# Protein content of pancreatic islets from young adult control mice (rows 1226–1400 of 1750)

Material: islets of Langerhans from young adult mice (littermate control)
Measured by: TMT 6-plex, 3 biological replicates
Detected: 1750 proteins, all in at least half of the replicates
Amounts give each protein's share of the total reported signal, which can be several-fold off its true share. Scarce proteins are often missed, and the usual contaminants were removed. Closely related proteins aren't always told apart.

1226. Snrnp70, U1 small nuclear ribonucleoprotein 70 kDa: 150 ppm
1227. Pgap1, GPI inositol-deacylase: 150 ppm
1228. Ykt6, Synaptobrevin homolog YKT6: 150 ppm
1229. Cela3b, Chymotrypsin-like elastase family member 3B: 150 ppm
1230. Npc2, NPC intracellular cholesterol transporter 2: 150 ppm
1231. Gnat3, Guanine nucleotide-binding protein G(t) subunit alpha-3: 150 ppm
1232. Syp, Synaptophysin: 150 ppm
1233. Snrnp40, U5 small nuclear ribonucleoprotein 40 kDa protein: 150 ppm
1234. Dad1, Dolichyl-diphosphooligosaccharide--protein glycosyltransferase subunit DAD1: 150 ppm
1235. Tubb5, Tubulin beta-5 chain: 150 ppm
1236. Luc7l2, Putative RNA-binding protein Luc7-like 2: 150 ppm
1237. Eif4b, Eukaryotic translation initiation factor 4B: 150 ppm
1238. Hnrnpdl, Heterogeneous nuclear ribonucleoprotein D-like: 150 ppm
1239. Ap2s1, AP-2 complex subunit sigma: 150 ppm
1240. Dmbt1, Scavenger receptor cysteine-rich domain-containing protein DMBT1: 150 ppm
1241. Arglu1, Arginine and glutamate-rich protein 1: 150 ppm
1242. Smc1a, Structural maintenance of chromosomes protein 1A: 150 ppm
1243. Sf3b1, Splicing factor 3B subunit 1: 150 ppm
1244. Mars, Methionine--tRNA ligase, cytoplasmic: 150 ppm
1245. Qsox1, Sulfhydryl oxidase 1: 150 ppm
1246. Dpy30, Protein dpy-30 homolog: 150 ppm
1247. Arg1, Arginase-1: 150 ppm
1248. Ppm1l, Protein phosphatase 1L: 150 ppm
1249. Prnp, Major prion protein: 150 ppm
1250. Tmed5, Transmembrane emp24 domain-containing protein 5: 150 ppm
1251. Ptpn6, Tyrosine-protein phosphatase non-receptor type 6: 150 ppm
1252. Tubb3, Tubulin beta-3 chain: 150 ppm
1253. Tnpo1, Transportin-1: 140 ppm
1254. Ptbp3, Polypyrimidine tract-binding protein 3: 140 ppm
1255. Fabp3, Fatty acid-binding protein, heart: 140 ppm
1256. Hnrnph2, Heterogeneous nuclear ribonucleoprotein H2: 140 ppm
1257. Msn, Moesin: 140 ppm
1258. Acaa1a, 3-ketoacyl-CoA thiolase A, peroxisomal: 140 ppm
1259. Uchl4, Ubiquitin carboxyl-terminal hydrolase isozyme L4: 140 ppm
1260. Snx5, Sorting nexin-5: 140 ppm
1261. Iscu, Iron-sulfur cluster assembly enzyme ISCU: 140 ppm
1262. Timm44, Mitochondrial import inner membrane translocase subunit TIM44: 140 ppm
1263. Uba5, Ubiquitin-like modifier-activating enzyme 5: 140 ppm
1264. Ube2m, NEDD8-conjugating enzyme Ubc12: 140 ppm
1265. Ruvbl2, RuvB-like 2: 140 ppm
1266. Ppp1r2, Protein phosphatase inhibitor 2: 140 ppm
1267. Hibch, 3-hydroxyisobutyryl-CoA hydrolase, mitochondrial: 140 ppm
1268. Impdh2, Inosine-5'-monophosphate dehydrogenase 2: 140 ppm
1269. Tsg101, Tumor susceptibility gene 101 protein: 140 ppm
1270. Dynlrb1, Dynein light chain roadblock-type 1: 140 ppm
1271. Pnp, Purine nucleoside phosphorylase: 140 ppm
1272. Plxnb2, Plexin-B2: 140 ppm
1273. Prpf8, Pre-mRNA-processing-splicing factor 8: 140 ppm
1274. Upf1, Regulator of nonsense transcripts 1: 140 ppm
1275. Hint2, Adenosine 5'-monophosphoramidase HINT2: 140 ppm
1276. Fam3c, DNA segment, Chr 6, Wayne State University 176, expressed, isoform CRA_f: 140 ppm
1277. Snrpf, Small nuclear ribonucleoprotein F: 140 ppm
1278. Arsb, Arylsulfatase B: 140 ppm
1279. Cryz, Quinone oxidoreductase: 140 ppm
1280. Qsox2, Sulfhydryl oxidase 2: 140 ppm
1281. Fau, Ubiquitin-like FUBI-ribosomal protein eS30 fusion protein: 140 ppm
1282. Gsta3, Glutathione S-transferase A3: 140 ppm
1283. Tom1l2, TOM1-like protein 2: 140 ppm
1284. Asl, Argininosuccinate lyase: 130 ppm
1285. Sord, Sorbitol dehydrogenase: 130 ppm
1286. Pdcd6, Programmed cell death protein 6: 130 ppm
1287. Sf3a3, Splicing factor 3A subunit 3: 130 ppm
1288. Stx7, Syntaxin 7: 130 ppm
1289. Ppp5c, Serine/threonine-protein phosphatase 5: 130 ppm
1290. Ap2a1, AP-2 complex subunit alpha-1: 130 ppm
1291. Pfkp, ATP-dependent 6-phosphofructokinase: 130 ppm
1292. Parp1, Poly [ADP-ribose] polymerase: 130 ppm
1293. Rtn4, Reticulon-4: 130 ppm
1294. Tmsb15b2, Protein Tmsb15b2: 130 ppm
1295. Plg, Plasminogen: 130 ppm
1296. Psmb9, Proteasome subunit beta type-9: 130 ppm
1297. Alyref, THO complex subunit 4: 130 ppm
1298. Samhd1, Deoxynucleoside triphosphate triphosphohydrolase SAMHD1: 130 ppm
1299. Api5, Apoptosis inhibitor 5: 130 ppm
1300. Sh3gl1, Endophilin-A2: 130 ppm
1301. Erap1, Endoplasmic reticulum aminopeptidase 1: 130 ppm
1302. Ndufa7, NADH dehydrogenase [ubiquinone] 1 alpha subcomplex subunit 7: 130 ppm
1303. Mtnd4, NADH-ubiquinone oxidoreductase chain 4: 130 ppm
1304. Kif21a, Kinesin-like protein KIF21A: 130 ppm
1305. Srm, Spermidine synthase: 130 ppm
1306. Fus, RNA-binding protein FUS: 130 ppm
1307. Timm9, Mitochondrial import inner membrane translocase subunit Tim9: 130 ppm
1308. Klc3, Kinesin light chain 3: 130 ppm
1309. Eif5b, Eukaryotic translation initiation factor 5B: 130 ppm
1310. Map2k2, Dual-specificity mitogen-activated protein kinase kinase 2: 130 ppm
1311. FAM120A, Constitutive coactivator of PPAR-gamma-like protein 1: 130 ppm
1312. Cpne3, Copine-3: 130 ppm
1313. Gnai3, Guanine nucleotide-binding protein G(i) subunit alpha-3: 130 ppm
1314. Srp19, Signal recognition particle 19 kDa protein: 120 ppm
1315. Myo5a, Unconventional myosin-Va: 120 ppm
1316. Csl, Citrate synthase: 120 ppm
1317. Agl, Protein Agl: 120 ppm
1318. Cnn3, Calponin-3: 120 ppm
1319. Denr, Density-regulated protein: 120 ppm
1320. Ndufa12, NADH dehydrogenase [ubiquinone] 1 alpha subcomplex subunit 12: 120 ppm
1321. Eftud2, 116 kDa U5 small nuclear ribonucleoprotein component: 120 ppm
1322. Vamp8, Vesicle-associated membrane protein 8: 120 ppm
1323. Ppp6c, Serine/threonine-protein phosphatase 6 catalytic subunit: 120 ppm
1324. Pfas, Phosphoribosylformylglycinamidine synthase: 120 ppm
1325. Lyplal1, Lysophospholipase-like protein 1: 120 ppm
1326. Calb1, Calbindin: 120 ppm
1327. Zbed5, Protein Zbed5: 120 ppm
1328. Septin5, Septin-5: 120 ppm
1329. Serpinb1a, Leukocyte elastase inhibitor A: 120 ppm
1330. Mtarc2, Mitochondrial amidoxime reducing component 2: 120 ppm
1331. Ppt1, Palmitoyl-protein thioesterase 1: 120 ppm
1332. Syne1, Nesprin-1: 120 ppm
1333. Ide, Insulin-degrading enzyme: 120 ppm
1334. Ppp1ca, Serine/threonine-protein phosphatase PP1-alpha catalytic subunit: 120 ppm
1335. Snrnp200, U5 small nuclear ribonucleoprotein 200 kDa helicase: 120 ppm
1336. Rcn1, Reticulocalbin-1: 120 ppm
1337. Glrx3, Glutaredoxin-3: 120 ppm
1338. Aldoart2, Fructose-bisphosphate aldolase: 120 ppm
1339. Eno3, Beta-enolase: 120 ppm
1340. Trnt1, CCA tRNA nucleotidyltransferase 1, mitochondrial: 120 ppm
1341. Snu13, NHP2-like protein 1: 120 ppm
1342. Tgoln1, Trans-Golgi network integral membrane protein 1: 120 ppm
1343. Tra2a, Transformer-2 protein homolog alpha: 120 ppm
1344. Eea1, Early endosome antigen 1: 120 ppm
1345. Ola1, Obg-like ATPase 1: 120 ppm
1346. Polr3a, DNA-directed RNA polymerase subunit: 120 ppm
1347. Itih3, Inter-alpha-trypsin inhibitor heavy chain H3: 120 ppm
1348. Gna11, Guanine nucleotide-binding protein subunit alpha-11: 120 ppm
1349. Kif13b, Protein Kif13b: 120 ppm
1350. Stat1, Signal transducer and activator of transcription: 120 ppm
1351. Ap3b2, AP-3 complex subunit beta-2: 120 ppm
1352. Prpsap2, Phosphoribosyl pyrophosphate synthase-associated protein 2: 110 ppm
1353. Rbm14, RNA-binding protein 14: 110 ppm
1354. Pdia5, Protein disulfide-isomerase A5: 110 ppm
1355. Dnajc10, DnaJ homolog subfamily C member 10: 110 ppm
1356. Mtx2, Metaxin-2: 110 ppm
1357. Ppp2r5a, Serine/threonine-protein phosphatase 2A 56 kDa regulatory subunit alpha isoform: 110 ppm
1358. Ppp2ca, Serine/threonine-protein phosphatase 2A catalytic subunit alpha isoform: 110 ppm
1359. Etf1, Eukaryotic peptide chain release factor subunit 1: 110 ppm
1360. Ppp1r7, Protein phosphatase 1 regulatory subunit 7: 110 ppm
1361. Dcps, m7GpppX diphosphatase: 110 ppm
1362. Mpc1, Mitochondrial pyruvate carrier 1: 110 ppm
1363. Lck, Proto-oncogene tyrosine-protein kinase LCK: 110 ppm
1364. Rab4b, Ras-related protein Rab-4B: 110 ppm
1365. Nudc, Nuclear migration protein nudC: 110 ppm
1366. Cab39, Calcium-binding protein 39: 110 ppm
1367. Khdrbs1, KH domain-containing, RNA-binding, signal transduction-associated protein 1: 110 ppm
1368. Mecr, Enoyl-[acyl-carrier-protein] reductase, mitochondrial: 110 ppm
1369. Erlec1, Endoplasmic reticulum lectin 1: 110 ppm
1370. Rps15, Small ribosomal subunit protein uS19: 110 ppm
1371. Rprd1b, Regulation of nuclear pre-mRNA domain-containing protein 1B: 110 ppm
1372. Stx18, Syntaxin-18: 110 ppm
1373. Ociad2, OCIA domain-containing protein 2: 110 ppm
1374. Akr1c14, 3-alpha-hydroxysteroid dehydrogenase type 1: 110 ppm
1375. Ddx6, Probable ATP-dependent RNA helicase DDX6: 110 ppm
1376. Cln6, Protein Cln6: 110 ppm
1377. Sccpdh, Saccharopine dehydrogenase-like oxidoreductase: 110 ppm
1378. Nampt, Nicotinamide phosphoribosyltransferase: 110 ppm
1379. Scamp2, Secretory carrier-associated membrane protein 2: 110 ppm
1380. Akt1, RAC-alpha serine/threonine-protein kinase: 110 ppm
1381. Sptbn2, Protein Sptbn2: 110 ppm
1382. Gabarap, Gamma-aminobutyric acid receptor-associated protein: 110 ppm
1383. Cdc5l, Cell division cycle 5-like protein: 110 ppm
1384. Enpp5, Ectonucleotide pyrophosphatase/phosphodiesterase family member 5: 110 ppm
1385. Serping1, Plasma protease C1 inhibitor: 110 ppm
1386. Septin2, Septin-2: 110 ppm
1387. Arl3, ADP-ribosylation factor-like protein 3: 110 ppm
1388. Arpc5l, Actin-related protein 2/3 complex subunit 5-like protein: 110 ppm
1389. Gm10320, Protein Gm10320: 110 ppm
1390. Derl1, Derlin-1: 110 ppm
1391. Rbm3, RNA-binding protein 3: 110 ppm
1392. Dhdh, Trans-1,2-dihydrobenzene-1,2-diol dehydrogenase: 100 ppm
1393. Stx5a, Syntaxin-5: 100 ppm
1394. Ndufb7, NADH dehydrogenase [ubiquinone] 1 beta subcomplex subunit 7: 100 ppm
1395. Acad12, Acyl-Coenzyme A dehydrogenase family, member 12: 100 ppm
1396. Ndufb9, NADH dehydrogenase [ubiquinone] 1 beta subcomplex subunit 9: 100 ppm
1397. Ubxn1, UBX domain-containing protein 1: 100 ppm
1398. Ewsr1, RNA-binding protein EWS: 100 ppm
1399. Rab5a, Ras-related protein Rab-5A: 100 ppm
1400. Vwa5a, von Willebrand factor A domain-containing protein 5A: 100 ppm